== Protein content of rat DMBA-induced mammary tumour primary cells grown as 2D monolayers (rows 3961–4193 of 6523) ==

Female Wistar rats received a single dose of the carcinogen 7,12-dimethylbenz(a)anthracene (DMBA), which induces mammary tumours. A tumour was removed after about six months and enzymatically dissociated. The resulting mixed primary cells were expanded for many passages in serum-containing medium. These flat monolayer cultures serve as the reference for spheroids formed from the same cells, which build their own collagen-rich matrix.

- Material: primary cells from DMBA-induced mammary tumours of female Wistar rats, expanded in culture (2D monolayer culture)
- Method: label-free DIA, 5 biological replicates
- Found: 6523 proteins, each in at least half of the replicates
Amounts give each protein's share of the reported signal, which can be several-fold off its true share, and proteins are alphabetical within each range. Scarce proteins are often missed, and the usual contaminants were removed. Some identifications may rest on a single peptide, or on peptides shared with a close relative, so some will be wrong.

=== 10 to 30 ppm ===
- Abcd4
- Abhd10
- Abhd5
- Acbd6
- Acox3
- Adar
- Ak6
- Alcam
- Alg11
- Arhgef11
- Arhgef40
- Arid5b
- Arih2
- Arl6ip4
- Ascc3
- Atf7
- Atg2b
- Atp2c1
- C1s
- Cacna2d1
- Cc2d1a
- Ccdc102a
- Ccnt1
- Cd55
- Cdh11
- Cdk2
- Cdkn2aip
- Chchd7
- Clip1
- Cmip
- Cog2
- Cox7a2l
- Crlf3
- Csnk1g3
- Cyb561d2
- Dab2
- Daglb
- Dalrd3
- Dcakd
- Desi1
- Dhcr24
- Dis3
- Dlg3
- Dnajc9
- Dpagt1
- Dst
- Dvl2
- Dvl3
- Ecsit
- Emp3
- Endod1
- Engase
- Eno1-ps20
- ENSRNOG00000063112
- ENSRNOG00000064986
- Ep300
- Ephx1
- Erbin
- Ercc6l
- Erg28
- Eri3
- Exoc1
- Fam3a
- Fam98c
- Fcho2
- Fcsk
- Fnbp1
- Fnbp1l
- Frg1
- Fut8
- Gbp1
- Gemin2
- Ginm1
- Gne
- Grk6/Grk4
- Hexim1
- Hspg2
- Ifih1
- Igf2bp3
- Igfbp4
- Ints11
- Itm2b
- Kat6a/Dpf1
- Kyat3
- Lactb
- Ldah
- Limd1
- Lmod1
- LOC100362620
- LOC680385
- Lsg1
- Ltbr
- Map2k5
- Map3k6
- Map3k7
- Max
- Metap2
- Miga2
- Mlst8
- Mme
- Mnat1
- Mospd3
- Mrgbp
- Mrpl27
- Mrpl30
- Mrpl42
- Mrpl47
- Mrps23
- Mrps25
- Mtm1
- Mtrf1l
- Mug2/Mug1/A1i3
- Nagpa
- Nat1
- Ncaph
- Ncoa7
- Ndufa1
- Nkiras2
- Nob1
- Nol9
- Nop16
- Nop56
- Nr2f2
- Nrbf2
- Nrg1
- Ntaq1
- Nudt19
- Nup153
- Oasl2
- Ociad2
- Ormdl2
- Osbpl2
- Osmr
- Pcdhga5
- Pdcd4
- Pde6d
- Pex14
- Phlda3
- Pimreg
- Pml
- Pole3
- Polr1c
- Pomgnt2
- Ppox
- Ppp1r10
- Ppp1r13l
- Ppp1r8
- Prorsd1
- Prpf3
- Prxl2c
- Psd3
- Psme3ip1
- Ptbp3
- Pter
- Pygo2
- Pyroxd2
- Qtrt1
- Qtrt2
- Rab6b
- Rbm5
- Relch
- Rex1bd
- Ric8b/Ric8a
- Rin2
- Riok2
- Ripor1
- Rnf121
- Rrp12
- Rskr
- S100a16
- Scly
- Sdc4
- Sde2
- Septin6
- Sgsh
- Sh3pxd2a
- Shf
- Shfl
- Slc12a2
- Slc25a51
- Slc30a6
- Slc38a10
- Slc38a2
- Slc4a7
- Slc50a1
- Slu7
- Smarca4
- Smpd4
- Snrnp40
- Socs3
- Spg21
- Spp1
- Spryd4
- Steap2
- Stx8
- Sufu
- Sync
- Syngr2
- Tango6
- Tax1bp1
- Tbc1d10b
- Tdg
- Tdrd7
- Tfe3
- Tmem192
- Tmem65
- Tmlhe
- Tnfaip2
- Tor3a
- Tor4a
- Trim59
- Trpm4
- Ttpal
- Tyms
- Ubr5
- Uevld
- Ugt1a7
- Uqcr10
- Usp10
- Vamp4
- Washc4
- Wdr4
- Wdr6
- Wdr7
- Ylpm1
- Ypel5
- Ythdf2
- Zc3h7b
- Zcchc8
- Zdhhc20
- Zdhhc3
- Zfp428
- Zfp512